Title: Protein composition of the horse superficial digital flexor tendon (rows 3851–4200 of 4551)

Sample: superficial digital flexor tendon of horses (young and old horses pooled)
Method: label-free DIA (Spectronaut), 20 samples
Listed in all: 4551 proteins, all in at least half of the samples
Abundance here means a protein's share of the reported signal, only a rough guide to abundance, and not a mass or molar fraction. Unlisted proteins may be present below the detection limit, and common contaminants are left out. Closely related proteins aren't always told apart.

TMEM263 (Transmembrane protein 263): 5.8 ppm, seen in 17 of 20
DYNLT1 (Dynein light chain Tctex-type 1): 5.8 ppm, seen in 17 of 20
SPATS2L (Spermatosis associated serine rich 2 like): 5.8 ppm, seen in 14 of 20
SPECC1 (Sperm antigen with calponin homology and coiled-coil domains 1): 5.8 ppm, seen in 11 of 20
PTPRK (protein-tyrosine-phosphatase): 5.8 ppm, seen in 19 of 20
TRIM56 (RING-type E3 ubiquitin transferase): 5.8 ppm, seen in 14 of 20
VPS53 (Vacuolar protein sorting-associated protein 53 homolog): 5.8 ppm, seen in 16 of 20
STX8 (Syntaxin 8): 5.8 ppm, seen in 15 of 20
KIAA1671 (KIAA1671): 5.8 ppm, seen in 17 of 20
SPP1 (Secreted phosphoprotein 1): 5.8 ppm, seen in 18 of 20
S100A9 (Protein S100-A9): 5.8 ppm, seen in 15 of 20
CDK5 (Cell division protein kinase 5): 5.7 ppm, seen in 18 of 20
TRIP11 (Thyroid hormone receptor interactor 11): 5.7 ppm, seen in 17 of 20
KPNA1 (Karyopherin subunit alpha 1): 5.7 ppm, seen in 12 of 20
PPP1R21 (Protein phosphatase 1 regulatory subunit 21): 5.7 ppm, seen in 16 of 20
AGL (Glycogen debranching enzyme): 5.7 ppm, seen in 16 of 20
PDPK1 (3-phosphoinositide-dependent protein kinase 1): 5.7 ppm, seen in 16 of 20
POLR2A (DNA-directed RNA polymerase subunit): 5.7 ppm, seen in 18 of 20
PCID2 (PCI domain-containing protein 2): 5.7 ppm, seen in 18 of 20
MBD2 (Methyl-CpG binding domain protein 2): 5.7 ppm, seen in 15 of 20
CYP2C111 (Cytochrome P450 family 2 subfamily C member 111): 5.7 ppm, seen in 16 of 20
MTMR9 (Myotubularin related protein 9): 5.7 ppm, seen in 18 of 20
NUDCD3 (NudC domain containing 3): 5.7 ppm, seen in 12 of 20
FHIP2A (FHF complex subunit HOOK interacting protein 2A): 5.7 ppm, seen in 16 of 20
SMPDL3A (Sphingomyelin phosphodiesterase acid like 3A): 5.7 ppm, seen in 16 of 20
NTHL1 (Nth like DNA glycosylase 1): 5.7 ppm, seen in 18 of 20
GALNT2 (Polypeptide N-acetylgalactosaminyltransferase): 5.7 ppm, seen in 16 of 20
NHERF1 (Na(+)/H(+) exchange regulatory cofactor NHE-RF): 5.7 ppm, seen in 12 of 20
SIDT2 (SID1 transmembrane family member 2): 5.7 ppm, seen in 17 of 20
TP53RK (non-specific serine/threonine protein kinase): 5.6 ppm, seen in 14 of 20
PRPF4B (Serine/threonine-protein kinase PRP4 homolog): 5.6 ppm
STBD1 (Starch binding domain 1): 5.6 ppm, seen in 11 of 20
UPF2 (UPF2 regulator of nonsense mediated mRNA decay): 5.6 ppm, seen in 16 of 20
ZSWIM8 (Zinc finger SWIM-type containing 8): 5.6 ppm, seen in 10 of 20
UBE2G2 (E2 ubiquitin-conjugating enzyme): 5.6 ppm, seen in 18 of 20
DSC1 (Desmocollin 1): 5.6 ppm, seen in 14 of 20
TRPC5 (Transient receptor potential cation channel subfamily C member 5): 5.6 ppm, seen in 11 of 20
CHDH (Choline dehydrogenase): 5.6 ppm, seen in 11 of 20
NUP214 (Nucleoporin 214): 5.6 ppm, seen in 18 of 20
PDE2A (Phosphodiesterase): 5.6 ppm, seen in 19 of 20
PDGFC (Platelet-derived growth factor C): 5.6 ppm, seen in 16 of 20
MET (Hepatocyte growth factor receptor): 5.6 ppm, seen in 19 of 20
CSNK1A1 (non-specific serine/threonine protein kinase): 5.6 ppm, seen in 15 of 20
CLCC1 (Chloride channel CLIC-like protein 1): 5.6 ppm
SEC16A (Protein transport protein sec16): 5.6 ppm, seen in 18 of 20
ZFYVE16 (Zinc finger FYVE domain-containing protein): 5.6 ppm, seen in 18 of 20
EIF2B2 (Translation initiation factor eIF-2B subunit beta): 5.6 ppm, seen in 19 of 20
GCN1 (GCN1 activator of EIF2AK4): 5.6 ppm
UROS (uroporphyrinogen-III synthase): 5.6 ppm, seen in 14 of 20
SLC16A1 (Monocarboxylate transporter 1): 5.6 ppm
OPLAH (5-oxoprolinase, ATP-hydrolysing): 5.6 ppm, seen in 14 of 20
RMC1 (Regulator of MON1-CCZ1): 5.5 ppm, seen in 18 of 20
DHRS4 (Dehydrogenase/reductase SDR family member 4): 5.5 ppm, seen in 18 of 20
RBM26 (RNA binding motif protein 26): 5.5 ppm, seen in 17 of 20
NOSIP (Nitric oxide synthase-interacting protein): 5.5 ppm, seen in 13 of 20
LOC111767488 (peptidylprolyl isomerase): 5.5 ppm, seen in 15 of 20
PXDN (Peroxidasin): 5.5 ppm, seen in 14 of 20
CORO7 (Coronin): 5.5 ppm, seen in 13 of 20
TMEM165 (Transmembrane protein 165): 5.5 ppm, seen in 19 of 20
RDH14 (Retinol dehydrogenase 14): 5.5 ppm, seen in 13 of 20
STAB2 (Stabilin 2): 5.5 ppm, seen in 14 of 20
DAAM2 (Dishevelled associated activator of morphosis 2): 5.5 ppm, seen in 14 of 20
LMO7 (LIM domain 7): 5.5 ppm, seen in 15 of 20
SNX21 (Sorting nexin family member 21): 5.5 ppm, seen in 16 of 20
ASH2L (ASH2 like, histone lysine methyltransferase complex subunit): 5.5 ppm, seen in 13 of 20
EFS (Embryonal Fyn-associated substrate): 5.5 ppm, seen in 16 of 20
TNPO3 (Transportin 3): 5.4 ppm, seen in 15 of 20
EFNB1 (Ephrin-B1): 5.4 ppm, seen in 11 of 20
SH3BGRL2 (SH3 domain-binding glutamic acid-rich-like protein): 5.4 ppm, seen in 18 of 20
PTPRD (protein-tyrosine-phosphatase): 5.4 ppm, seen in 15 of 20
RNF214 (Ring finger protein 214): 5.4 ppm, seen in 19 of 20
HUWE1 (HECT-type E3 ubiquitin transferase): 5.4 ppm
TERF2 (Telomeric repeat binding factor 2): 5.4 ppm, seen in 18 of 20
OS9 (Endoplasmic reticulum lectin): 5.4 ppm, seen in 12 of 20
IMPDH1 (Inosine-5'-monophosphate dehydrogenase): 5.4 ppm, seen in 17 of 20
SPECC1L (Cytospin-A): 5.4 ppm, seen in 19 of 20
FUCA2 (alpha-L-fucosidase): 5.4 ppm, seen in 13 of 20
XPNPEP2 (X-prolyl aminopeptidase 2): 5.4 ppm, seen in 11 of 20
RPRD1A (Regulation of nuclear pre-mRNA domain-containing protein): 5.4 ppm, seen in 15 of 20
CPSF4 (Cleavage and polyadenylation specificity factor subunit 4): 5.4 ppm, seen in 14 of 20
PPP6R3 (Protein phosphatase 6 regulatory subunit 3): 5.4 ppm, seen in 17 of 20
GNAZ (G protein subunit alpha z): 5.4 ppm, seen in 13 of 20
EHBP1 (EH domain binding protein 1): 5.4 ppm, seen in 17 of 20
ALOX5 (Arachidonate 5-lipoxygenase): 5.4 ppm, seen in 17 of 20
UPF3B (UPF3B regulator of nonsense mediated mRNA decay): 5.3 ppm, seen in 15 of 20
SNX8 (Sorting nexin 8): 5.3 ppm, seen in 15 of 20
KCNAB2 (Voltage-gated potassium channel subunit beta-1): 5.3 ppm, seen in 16 of 20
LPXN (Leupaxin): 5.3 ppm, seen in 13 of 20
RASA1 (RAS p21 protein activator 1): 5.3 ppm, seen in 15 of 20
MGLL (Monoglyceride lipase): 5.3 ppm, seen in 17 of 20
HMG20A (High mobility group protein 20A): 5.3 ppm, seen in 17 of 20
CDC42BPA (non-specific serine/threonine protein kinase): 5.3 ppm, seen in 19 of 20
COA7 (Cytochrome c oxidase assembly factor 7): 5.3 ppm, seen in 17 of 20
BCAR1 (BCAR1 scaffold protein, Cas family member): 5.3 ppm, seen in 13 of 20
OXSM (3-oxoacyl-[acyl-carrier-protein] synthase, mitochondrial): 5.3 ppm, seen in 16 of 20
CHERP (Calcium homeostasis endoplasmic reticulum protein): 5.3 ppm, seen in 12 of 20
ACAD10 (Acyl-CoA dehydrogenase family member 10): 5.3 ppm, seen in 15 of 20
LDB3 (LIM domain binding 3): 5.3 ppm, seen in 14 of 20
PC (Pyruvate carboxylase): 5.3 ppm, seen in 15 of 20
ATP6AP2 (Renin receptor): 5.3 ppm, seen in 15 of 20
PHC3 (Polyhomeotic homolog 3): 5.3 ppm, seen in 15 of 20
STK25 (non-specific serine/threonine protein kinase): 5.3 ppm, seen in 13 of 20
FGD5 (FYVE, RhoGEF and PH domain containing 5): 5.2 ppm, seen in 17 of 20
SLC66A3 (Solute carrier family 66 member 3): 5.2 ppm, seen in 12 of 20
CNOT7 (CCR4-NOT transcription complex subunit 7): 5.2 ppm, seen in 17 of 20
PSMB10 (Proteasome subunit beta): 5.2 ppm
LOC100061639 (Butyrophilin-like protein 10): 5.2 ppm, seen in 13 of 20
SAMD9 (Sterile alpha motif domain containing 9): 5.2 ppm, seen in 15 of 20
MFF (Mitochondrial fission factor): 5.2 ppm, seen in 14 of 20
WASHC3 (WASH complex subunit 3): 5.2 ppm, seen in 18 of 20
MSR1 (Macrophage scavenger receptor 1): 5.2 ppm, seen in 13 of 20
ZNF185 (Zinc finger protein 185 with LIM domain): 5.2 ppm, seen in 19 of 20
THOC1 (THO complex subunit 1): 5.2 ppm, seen in 14 of 20
TRIM2 (Tripartite motif-containing protein 2): 5.2 ppm, seen in 15 of 20
CPSF1 (Cleavage and polyadenylation specific factor 1): 5.2 ppm, seen in 16 of 20
PSTPIP1 (Proline-serine-threonine phosphatase interacting protein 1): 5.2 ppm, seen in 10 of 20
UBP1 (Upstream binding protein 1): 5.2 ppm, seen in 15 of 20
CADM3 (Cell adhesion molecule 3): 5.2 ppm, seen in 14 of 20
TRIM3 (RING-type E3 ubiquitin transferase): 5.2 ppm, seen in 19 of 20
REPS1 (RALBP1 associated Eps domain containing 1): 5.2 ppm, seen in 16 of 20
EIF4E2 (Eukaryotic translation initiation factor 4E family member 2): 5.1 ppm, seen in 16 of 20
NIPSNAP1 (Nipsnap homolog 1): 5.1 ppm, seen in 16 of 20
PWP1 (PWP1 homolog, endonuclein): 5.1 ppm, seen in 15 of 20
NIPSNAP3A (NIPSNAP domain-containing protein): 5.1 ppm, seen in 15 of 20
PTPMT1 (Protein tyrosine phosphatase mitochondrial 1): 5.1 ppm, seen in 17 of 20
PLSCR4 (Phospholipid scramblase): 5.1 ppm, seen in 14 of 20
TAPBPL (TAP binding protein like): 5.1 ppm, seen in 10 of 20
CRYBG1 (Crystallin beta-gamma domain containing 1): 5.1 ppm, seen in 16 of 20
GOLGA5 (Golgin subfamily A member 5): 5.1 ppm, seen in 19 of 20
PTDSS1 (Phosphatidylserine synthase): 5.1 ppm, seen in 14 of 20
FASN (Fatty acid synthase): 5.1 ppm
ELF1 (E74 like ETS transcription factor 1): 5.1 ppm, seen in 16 of 20
MORF4L1 (Uncharacterized protein): 5.1 ppm, seen in 13 of 20
CTPS1 (CTP synthase): 5.1 ppm, seen in 15 of 20
TMEM199 (Transmembrane protein 199): 5.1 ppm, seen in 16 of 20
PRCC (Proline rich mitotic checkpoint control factor): 5 ppm
TBC1D10A (TBC1 domain family member 10A): 5 ppm, seen in 15 of 20
PPP1R11 (E3 ubiquitin-protein ligase PPP1R11): 5 ppm, seen in 16 of 20
PAAF1 (Proteasomal ATPase associated factor 1): 5 ppm, seen in 17 of 20
NRADD (Neurotrophin receptor associated death domain): 5 ppm, seen in 12 of 20
MORC2 (MORC family CW-type zinc finger 2): 5 ppm, seen in 11 of 20
ECPAS (Ecm29 proteasome adaptor and scaffold): 5 ppm, seen in 18 of 20
PUM1 (Syndecan): 5 ppm, seen in 12 of 20
MAP2K4 (mitogen-activated protein kinase kinase): 5 ppm, seen in 17 of 20
UNK (Unk zinc finger): 5 ppm, seen in 18 of 20
RIC8A (Synembryn): 5 ppm, seen in 13 of 20
LOC111769984 (Latherin): 5 ppm, seen in 13 of 20
ELP3 (Elongator complex protein 3): 5 ppm, seen in 13 of 20
ZNF512 (Zinc finger protein 512): 5 ppm, seen in 11 of 20
GID8 (GID complex subunit 8 homolog): 5 ppm, seen in 13 of 20
SP1 (Sp1 transcription factor): 4.9 ppm, seen in 18 of 20
DNAJC7 (DnaJ heat shock protein family (Hsp40) member C7): 4.9 ppm, seen in 11 of 20
CASKIN2 (CASK interacting protein 2): 4.9 ppm, seen in 18 of 20
DDRGK1 (DDRGK domain-containing protein 1): 4.9 ppm, seen in 17 of 20
MTMR12 (Myotubularin-related protein 12): 4.9 ppm, seen in 15 of 20
IRAG1 (Inositol 1,4,5-triphosphate receptor associated 1): 4.9 ppm, seen in 18 of 20
NUBP1 (Cytosolic Fe-S cluster assembly factor NUBP1): 4.9 ppm, seen in 18 of 20
MRPS25 (Small ribosomal subunit protein mS25): 4.9 ppm, seen in 15 of 20
DDX41 (RNA helicase): 4.9 ppm, seen in 14 of 20
ADGRL2 (Adhesion G protein-coupled receptor L2): 4.9 ppm, seen in 13 of 20
TPP2 (Tripeptidyl-peptidase 2): 4.9 ppm, seen in 18 of 20
XPO7 (Exportin 7): 4.9 ppm, seen in 17 of 20
FCHSD1 (FCH and double SH3 domains 1): 4.9 ppm, seen in 12 of 20
RSRC2 (Arginine/serine-rich coiled-coil protein 2): 4.9 ppm, seen in 14 of 20
LARP1B (La ribonucleoprotein 1B): 4.9 ppm, seen in 12 of 20
FAM177A1 (Family with sequence similarity 177 member A1): 4.9 ppm, seen in 14 of 20
PI4KA (1-phosphatidylinositol 4-kinase): 4.8 ppm, seen in 19 of 20
ARHGEF10 (Rho guanine nucleotide exchange factor 10): 4.8 ppm, seen in 14 of 20
ALDH18A1 (Delta-1-pyrroline-5-carboxylate synthase): 4.8 ppm, seen in 13 of 20
HSPA13 (Heat shock 70 kDa protein 13): 4.8 ppm, seen in 15 of 20
PCSK1N (Proprotein convertase subtilisin/kexin type 1 inhibitor): 4.8 ppm, seen in 16 of 20
CPSF3 (Cleavage and polyadenylation specific factor 3): 4.8 ppm, seen in 14 of 20
TMBIM6 (Bax inhibitor 1): 4.8 ppm, seen in 17 of 20
EXOSC10 (Exosome component 10): 4.8 ppm, seen in 17 of 20
SUMF1 (Sulfatase modifying factor 1): 4.8 ppm, seen in 16 of 20
MAFF (MAF bZIP transcription factor F): 4.8 ppm, seen in 18 of 20
PGAP1 (GPI inositol-deacylase): 4.8 ppm, seen in 16 of 20
UBQLN2 (Ubiquilin 2): 4.8 ppm, seen in 14 of 20
CAMSAP2 (Calmodulin regulated spectrin associated protein family member 2): 4.8 ppm, seen in 19 of 20
VPS16 (Vacuolar protein sorting-associated protein 16 homolog): 4.8 ppm, seen in 13 of 20
GIGYF2 (GRB10 interacting GYF protein 2): 4.8 ppm, seen in 19 of 20
SZRD1 (SUZ domain-containing protein 1): 4.7 ppm, seen in 18 of 20
C1RL (Complement C1r subcomponent like): 4.7 ppm, seen in 15 of 20
P2RX4 (P2X purinoceptor): 4.7 ppm, seen in 17 of 20
SCYL2 (SCY1 like pseudokinase 2): 4.7 ppm, seen in 15 of 20
CFAP36 (Cilia- and flagella-associated protein 36): 4.7 ppm, seen in 17 of 20
ABI3 (ABI family member 3): 4.7 ppm, seen in 18 of 20
CCZ1 (Vacuolar fusion protein CCZ1 homolog): 4.7 ppm, seen in 10 of 20
EMC10 (ER membrane protein complex subunit 10): 4.7 ppm, seen in 13 of 20
CPSF2 (Cleavage and polyadenylation specificity factor subunit 2): 4.7 ppm, seen in 14 of 20
PRMT3 (Protein arginine methyltransferase 3): 4.7 ppm, seen in 13 of 20
FAM234A (Family with sequence similarity 234 member A): 4.7 ppm, seen in 10 of 20
NCBP2 (Nuclear cap-binding protein subunit 2): 4.7 ppm, seen in 14 of 20
AKAP8L (A-kinase anchoring protein 8 like): 4.7 ppm, seen in 19 of 20
SGPL1 (sphinganine-1-phosphate aldolase): 4.7 ppm, seen in 16 of 20
FILIP1L (Filamin A interacting protein 1 like): 4.7 ppm, seen in 17 of 20
RMDN1 (Regulator of microtubule dynamics protein 1): 4.6 ppm, seen in 18 of 20
MTA2 (Metastasis associated 1 family member 2): 4.6 ppm, seen in 12 of 20
ACE (Angiotensin-converting enzyme): 4.6 ppm, seen in 14 of 20
XPC (XPC complex subunit, DNA damage recognition and repair factor): 4.6 ppm, seen in 15 of 20
LRIF1 (Ligand dependent nuclear receptor interacting factor 1): 4.6 ppm, seen in 12 of 20
PIEZO1 (Piezo-type mechanosensitive ion channel component): 4.6 ppm, seen in 16 of 20
PAK1 (non-specific serine/threonine protein kinase): 4.6 ppm, seen in 15 of 20
A0A9L0SG57 (RNMT-activating mini protein): 4.6 ppm, seen in 15 of 20
ARIH2 (RBR-type E3 ubiquitin transferase): 4.6 ppm, seen in 15 of 20
BID (BH3-interacting domain death agonist): 4.6 ppm, seen in 16 of 20
DMD (Dystrophin): 4.6 ppm, seen in 13 of 20
ITGAM (Integrin subunit alpha M): 4.6 ppm, seen in 16 of 20
GPKOW (G-patch domain and KOW motifs-containing protein): 4.6 ppm, seen in 13 of 20
BORCS6 (BLOC-1 related complex subunit 6): 4.6 ppm, seen in 15 of 20
CAMKK1 (Calcium/calmodulin dependent protein kinase kinase 1): 4.6 ppm, seen in 11 of 20
MAPK8IP3 (Mitogen-activated protein kinase 8 interacting protein 3): 4.6 ppm, seen in 11 of 20
TP53BP2 (Tumor protein p53 binding protein 2): 4.6 ppm, seen in 17 of 20
CWC15 (Spliceosome-associated protein CWC15 homolog): 4.6 ppm, seen in 13 of 20
RAB43 (RAB43, member RAS oncogene family): 4.6 ppm, seen in 19 of 20
STAG2 (Cohesin subunit SA): 4.6 ppm, seen in 16 of 20
VPS51 (Vacuolar protein sorting-associated protein 51 homolog): 4.6 ppm, seen in 17 of 20
GAB1 (GRB2 associated binding protein 1): 4.6 ppm, seen in 17 of 20
TACO1 (Translational activator of cytochrome c oxidase I): 4.5 ppm, seen in 15 of 20
TNIP1 (TNFAIP3 interacting protein 1): 4.5 ppm, seen in 10 of 20
LOC102148661 (Caspase recruitment domain family member 8): 4.5 ppm, seen in 15 of 20
GUCY1A1 (Guanylate cyclase soluble subunit alpha-1): 4.5 ppm, seen in 19 of 20
DDX18 (ATP-dependent RNA helicase): 4.5 ppm, seen in 14 of 20
CSTF3 (Cleavage stimulation factor subunit 3): 4.5 ppm, seen in 18 of 20
CYFIP2 (Cytoplasmic FMR1-interacting protein): 4.5 ppm, seen in 16 of 20
GALNT1 (Polypeptide N-acetylgalactosaminyltransferase): 4.5 ppm, seen in 14 of 20
OAS3 (2'-5' oligoadenylate synthase): 4.5 ppm, seen in 14 of 20
LRCH1 (Leucine rich repeats and calponin homology domain containing 1): 4.5 ppm, seen in 16 of 20
BOC (BOC cell adhesion associated, onco regulated): 4.5 ppm, seen in 18 of 20
ECE1 (Endothelin-converting enzyme 1): 4.5 ppm, seen in 19 of 20
DTX3L (E3 ubiquitin-protein ligase): 4.5 ppm, seen in 15 of 20
ERG (ETS transcription factor ERG): 4.4 ppm, seen in 12 of 20
SEC11C (Signal peptidase complex catalytic subunit SEC11): 4.4 ppm, seen in 12 of 20
PHKA1 (Phosphorylase b kinase regulatory subunit): 4.4 ppm, seen in 12 of 20
WDR70 (WD repeat-containing protein 70): 4.4 ppm, seen in 10 of 20
PHACTR4 (Phosphatase and actin regulator 4): 4.4 ppm
UBL3 (Ubiquitin-like protein): 4.4 ppm, seen in 10 of 20
AHCYL2 (Adenosylhomocysteinase like 2): 4.4 ppm, seen in 13 of 20
S100A12 (Protein S100): 4.4 ppm, seen in 11 of 20
DNAJC13 (DnaJ heat shock protein family (Hsp40) member C13): 4.4 ppm, seen in 16 of 20
OXR1 (Uncharacterized protein): 4.4 ppm, seen in 17 of 20
CDON (Cell adhesion associated, onco regulated): 4.4 ppm, seen in 11 of 20
CETN3 (Centrin 3): 4.4 ppm, seen in 13 of 20
GOLGA2 (Golgin subfamily A conserved domain-containing protein): 4.4 ppm, seen in 17 of 20
MYCBP2 (RCR-type E3 ubiquitin transferase): 4.4 ppm, seen in 15 of 20
CNNM3 (Metal transporter): 4.4 ppm, seen in 14 of 20
DYSF (Dysferlin): 4.3 ppm, seen in 15 of 20
RIN1 (Ras and Rab interactor 1): 4.3 ppm, seen in 19 of 20
LHPP (Phospholysine phosphohistidine inorganic pyrophosphate phosphatase): 4.3 ppm, seen in 13 of 20
MMS19 (MMS19 nucleotide excision repair protein): 4.3 ppm, seen in 15 of 20
RSF1 (Remodeling and spacing factor 1): 4.3 ppm, seen in 15 of 20
MAP7D3 (MAP7 domain containing 3): 4.3 ppm, seen in 19 of 20
SLC4A1AP (Solute carrier family 4 member 1 adaptor protein): 4.3 ppm, seen in 18 of 20
RRP9 (Ribosomal RNA processing 9, U3 small nucleolar RNA binding protein): 4.3 ppm, seen in 17 of 20
ATG12 (Ubiquitin-like protein ATG12): 4.3 ppm, seen in 16 of 20
SUPT6H (Transcription elongation factor spt6): 4.3 ppm, seen in 10 of 20
ARHGAP18 (Rho GTPase activating protein 18): 4.3 ppm, seen in 18 of 20
ISCA2 (Iron-sulfur cluster assembly 2): 4.2 ppm, seen in 11 of 20
FUOM (L-fucose mutarotase): 4.2 ppm, seen in 17 of 20
SURF2 (Surfeit 2): 4.2 ppm, seen in 12 of 20
PAPSS2 (3'-phosphoadenosine 5'-phosphosulfate synthase 2): 4.2 ppm, seen in 15 of 20
RXRA (Retinoic acid receptor RXR): 4.2 ppm, seen in 14 of 20
PARD3 (Par-3 family cell polarity regulator): 4.2 ppm, seen in 14 of 20
CUL4A (Cullin 4A): 4.2 ppm, seen in 14 of 20
GAS2 (Growth arrest specific 2): 4.2 ppm, seen in 16 of 20
WTAP (WT1 associated protein): 4.2 ppm, seen in 19 of 20
NSUN5 (NOP2/Sun RNA methyltransferase 5): 4.2 ppm, seen in 11 of 20
C11H17orf47 (Septin-4): 4.2 ppm, seen in 14 of 20
FYN (Tyrosine-protein kinase): 4.2 ppm, seen in 12 of 20
LYAR (Ly1 antibody reactive): 4.2 ppm, seen in 14 of 20
ITGBL1 (Integrin subunit beta like 1): 4.2 ppm, seen in 12 of 20
RNF13 (RING-type E3 ubiquitin transferase): 4.2 ppm, seen in 14 of 20
RIPK2 (Receptor-interacting serine/threonine-protein kinase 2): 4.2 ppm, seen in 10 of 20
NCBP3 (Nuclear cap-binding protein subunit 3): 4.2 ppm, seen in 11 of 20
CRBN (Protein cereblon): 4.2 ppm, seen in 13 of 20
AHR (Aryl hydrocarbon receptor): 4.2 ppm, seen in 15 of 20
ACD (ACD shelterin complex subunit and telomerase recruitment factor): 4.2 ppm, seen in 12 of 20
ST3GAL1 (CMP-N-acetylneuraminate-beta-galactosamide-alpha-2,3-sialyltransferase 1): 4.2 ppm, seen in 12 of 20
WASF3 (Wiskott-Aldrich syndrome protein family member): 4.2 ppm, seen in 15 of 20
MRPL11 (Large ribosomal subunit protein uL11m): 4.2 ppm, seen in 13 of 20
GGACT (Gamma-glutamylaminecyclotransferase): 4.2 ppm, seen in 14 of 20
PPTC7 (Protein phosphatase): 4.2 ppm, seen in 14 of 20
WASHC5 (WASH complex subunit 5): 4.2 ppm, seen in 15 of 20
SHTN1 (Shootin-1): 4.1 ppm, seen in 13 of 20
ATXN10 (Ataxin-10): 4.1 ppm, seen in 13 of 20
INPP5K (Inositol polyphosphate-5-phosphatase K): 4.1 ppm, seen in 10 of 20
ZC3H14 (Zinc finger CCCH domain-containing protein 14): 4.1 ppm, seen in 16 of 20
PACS2 (Phosphofurin acidic cluster sorting protein 2): 4.1 ppm, seen in 14 of 20
SSH3 (protein-serine/threonine phosphatase): 4.1 ppm, seen in 12 of 20
TWSG1 (Twisted gastrulation BMP signaling modulator 1): 4.1 ppm, seen in 16 of 20
CCDC134 (Coiled-coil domain containing 134): 4.1 ppm, seen in 14 of 20
PREB (Prolactin regulatory element-binding protein): 4.1 ppm, seen in 12 of 20
FER (Tyrosine-protein kinase): 4.1 ppm, seen in 16 of 20
CSTF1 (Cleavage stimulation factor 50 kDa subunit): 4.1 ppm, seen in 15 of 20
HTRA3 (HtrA serine peptidase 3): 4.1 ppm, seen in 12 of 20
LOC100630171 (C-C motif chemokine): 4.1 ppm, seen in 12 of 20
PDS5A (PDS5 cohesin associated factor A): 4.1 ppm, seen in 15 of 20
POGZ (Pogo transposable element derived with ZNF domain): 4 ppm, seen in 18 of 20
STK19 (Serine/threonine kinase 19): 4 ppm, seen in 18 of 20
RPS6KA5 (Ribosomal protein S6 kinase): 4 ppm, seen in 14 of 20
SP2 (Sp2 transcription factor): 4 ppm, seen in 18 of 20
DDX47 (RNA helicase): 4 ppm, seen in 13 of 20
PLCG1 (1-phosphatidylinositol 4,5-bisphosphate phosphodiesterase gamma): 4 ppm, seen in 14 of 20
PTS (6-pyruvoyl tetrahydrobiopterin synthase): 4 ppm, seen in 12 of 20
MIDEAS (Mitotic deacetylase associated SANT domain protein): 4 ppm, seen in 18 of 20
MIA2 (SH3 domain-containing protein): 4 ppm, seen in 16 of 20
A0A3Q2GWR7 (Actin gamma 1): 4 ppm, seen in 10 of 20
TTPAL (Alpha tocopherol transfer protein like): 4 ppm, seen in 13 of 20
TBC1D10B (TBC1 domain family member 10B): 4 ppm, seen in 15 of 20
USP48 (Ubiquitin carboxyl-terminal hydrolase 48): 4 ppm, seen in 18 of 20
AHCTF1 (AT-hook containing transcription factor 1): 4 ppm, seen in 18 of 20
MIER1 (Mesoderm induction early response protein 1): 4 ppm, seen in 11 of 20
WDR45B (WD repeat domain phosphoinositide-interacting protein 3): 4 ppm, seen in 15 of 20
ARHGAP35 (Rho GTPase-activating protein 35): 4 ppm, seen in 15 of 20
TPBG (Trophoblast glycoprotein): 4 ppm, seen in 16 of 20
GABARAPL2 (GABA type A receptor associated protein like 2): 4 ppm, seen in 13 of 20
GNE (Glucosamine (UDP-N-acetyl)-2-epimerase/N-acetylmannosamine kinase): 4 ppm, seen in 12 of 20
GATAD2A (GATA zinc finger domain containing 2A): 4 ppm, seen in 15 of 20
GGA1 (Golgi associated, gamma adaptin ear containing, ARF binding protein 1): 4 ppm, seen in 14 of 20
SQSTM1 (Sequestosome 1): 3.9 ppm, seen in 18 of 20
GATAD2B (GATA zinc finger domain containing 2B): 3.9 ppm, seen in 17 of 20
CNOT1 (CCR4-NOT transcription complex subunit 1): 3.9 ppm, seen in 18 of 20
IDE (Insulin degrading enzyme): 3.9 ppm, seen in 17 of 20
CAMK1 (Calcium/calmodulin dependent protein kinase I): 3.9 ppm, seen in 14 of 20
LOC100146250 (AIG1-type G domain-containing protein): 3.9 ppm, seen in 11 of 20
SMG9 (Nonsense-mediated mRNA decay factor SMG9): 3.9 ppm, seen in 13 of 20
NXF1 (Nuclear RNA export factor 1): 3.9 ppm, seen in 15 of 20
EIF1AD (Probable RNA-binding protein EIF1AD): 3.9 ppm, seen in 15 of 20
PIP4K2C (Phosphatidylinositol 5-phosphate 4-kinase type-2 gamma): 3.9 ppm, seen in 13 of 20
PIK3R1 (Phosphatidylinositol 3-kinase regulatory subunit alpha): 3.9 ppm, seen in 18 of 20
ELAC2 (Zinc phosphodiesterase ELAC protein 2): 3.9 ppm, seen in 14 of 20
NUP88 (Nucleoporin 88): 3.9 ppm, seen in 19 of 20
ACBD6 (Acyl-CoA-binding domain-containing protein 6): 3.9 ppm, seen in 18 of 20
DCUN1D3 (DCN1-like protein): 3.8 ppm, seen in 11 of 20
NFAT5 (Nuclear factor of activated T cells 5): 3.8 ppm, seen in 11 of 20
IRF5 (Interferon regulatory factor 5): 3.8 ppm, seen in 13 of 20
MLF2 (Myeloid leukemia factor 2): 3.8 ppm, seen in 10 of 20
ZFPL1 (Zinc finger protein-like 1): 3.8 ppm, seen in 12 of 20
EBAG9 (Estrogen receptor binding site associated antigen 9): 3.8 ppm, seen in 14 of 20
RFX5 (Regulatory factor X5): 3.8 ppm, seen in 16 of 20
UNC119 (Unc-119 lipid binding chaperone): 3.8 ppm, seen in 14 of 20
GLMN (Glomulin, FKBP associated protein): 3.8 ppm, seen in 15 of 20
PKN1 (protein kinase C): 3.8 ppm, seen in 18 of 20
TSPAN14 (Tetraspanin): 3.8 ppm, seen in 14 of 20
TCEAL4 (Transcription elongation factor A protein-like 4): 3.8 ppm, seen in 15 of 20
OGFOD3 (2-oxoglutarate and iron dependent oxygenase domain containing 3): 3.8 ppm, seen in 16 of 20
NT5C3B (5'-nucleotidase): 3.7 ppm, seen in 11 of 20
SETD3 (protein-histidine N-methyltransferase): 3.7 ppm, seen in 13 of 20
IKBKG (NF-kappa-B essential modulator): 3.7 ppm, seen in 16 of 20
INPPL1 (Phosphatidylinositol 3,4,5-trisphosphate 5-phosphatase 2): 3.7 ppm, seen in 14 of 20